Prss3b, trypsin in Mus musculus

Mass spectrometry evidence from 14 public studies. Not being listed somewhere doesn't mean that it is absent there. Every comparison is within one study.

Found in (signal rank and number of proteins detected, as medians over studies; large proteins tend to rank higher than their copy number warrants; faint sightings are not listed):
* pancreas	rank 50 of 4200 (2 studies, 18 to 81)
* feces (Mus musculus with microbial community)	rank 56 of 170 (1 study)
* feces (microbial community with Mus musculus)	rank 140 of 680 (3 studies, 79 to 140)
* feces	rank 83 of 140 (1 study)
* jejunum	rank 810 of 5500 (2 studies, 650 to 970)
* Purkinje cells	rank 1400 of 2600 (1 study)
* blood progenitor cells	rank 5300 of 8300 (1 study)
* intestinal epithelial cells	rank 5000 of 7300 (1 study)

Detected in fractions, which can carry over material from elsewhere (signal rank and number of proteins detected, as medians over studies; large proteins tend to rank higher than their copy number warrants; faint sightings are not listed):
* pancreas, peptide fraction (molecular weight cut-off filtrate)	rank 10 of 510 (1 study)

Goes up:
* blood plasma of haptoglobin-knockout mice | 12 days after Trypanosoma brucei brucei infection vs before infection, in haptoglobin-knockout mice | quantified only in Hp-/-, infected (n=3)
* faeces of mice | 2'-fucosyllactose supplementation vs none, both on a high-fat diet | 3.7-fold (n=9)

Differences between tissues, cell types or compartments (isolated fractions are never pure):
* Mus musculus nuclear extract | kidney vs liver, ZT10 | quantified only in Liver ZT10 (n=3)
* Mus musculus nuclear extract | lung vs liver, ZT10 | quantified only in Liver ZT10 (n=3)